Title: Homo sapiens DAW1 – Dynein assembly factor with WD repeat domains 1

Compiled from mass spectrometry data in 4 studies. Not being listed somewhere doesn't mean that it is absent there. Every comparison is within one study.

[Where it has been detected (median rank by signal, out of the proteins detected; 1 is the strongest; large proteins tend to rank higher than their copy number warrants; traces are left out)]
- testis — rank 2500 of 5700 (1 study)
- bronchoalveolar lavage fluid — rank 3000 of 4600 (1 study)

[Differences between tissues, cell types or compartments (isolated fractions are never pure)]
- FOXJ1-positive vs FOXJ1-negative epithelium — laser-microdissected epithelial cells from human fallopian tube lesions and high-grade serous carcinoma — 2.9× higher (n=25)

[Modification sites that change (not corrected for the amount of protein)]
- S78 and/or T81 and/or Y83 phosphorylation (Q8N136): SCF (8 min) vs untreated — human skin-derived mast cells cultured from skin — 1.8× lower (n=3)
- S78 and/or T81 and/or Y83 phosphorylation (Q8N136): SCF (8 min) vs untreated — human skin-derived mast cells cultured from foreskin tissue — 1.8× lower (n=3)